== Short-chain fatty acids in human feces at baseline, placebo arm of a xanthohumol supplementation trial ==

Stool was collected from healthy adults enrolled in an eight-week, placebo-controlled trial of xanthohumol, a prenylated flavonoid from hops. These samples come from the placebo group, which received rice protein capsules, and were taken at baseline before dosing began. Short-chain fatty acids, mainly produced by gut bacteria fermenting dietary fibre and protein, were derivatized with 3-nitrophenylhydrazine and quantified by targeted LC-MS/MS.

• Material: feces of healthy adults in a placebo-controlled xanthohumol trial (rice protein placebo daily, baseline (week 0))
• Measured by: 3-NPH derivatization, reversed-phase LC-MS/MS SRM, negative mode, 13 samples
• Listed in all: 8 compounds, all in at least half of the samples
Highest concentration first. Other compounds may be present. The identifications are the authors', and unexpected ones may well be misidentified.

{"Rank": 1, "Metabolite": "Acetic acid", "Detected in": "13/13"}
{"Rank": 2, "Metabolite": "Butyric acid", "Detected in": "13/13"}
{"Rank": 3, "Metabolite": "Propionic acid", "Detected in": "13/13"}
{"Rank": 4, "Metabolite": "Lactic acid", "Detected in": "12/13"}
{"Rank": 5, "Metabolite": "2-Methylbutyric acid", "Detected in": "13/13"}
{"Rank": 6, "Metabolite": "Isobutyric acid", "Detected in": "13/13"}
{"Rank": 7, "Metabolite": "Isovaleric acid", "Detected in": "13/13"}
{"Rank": 8, "Metabolite": "Valeric acid", "Detected in": "13/13"}

Acetic acid is the most abundant acid measured, followed by butyric and propionic acids; acetate typically dominates among the main products of bacterial fibre fermentation in the human colon. The branched-chain acids isobutyric, 2-methylbutyric and isovaleric acid come from bacterial fermentation of valine, isoleucine and leucine, so they reflect protein breakdown rather than carbohydrate fermentation.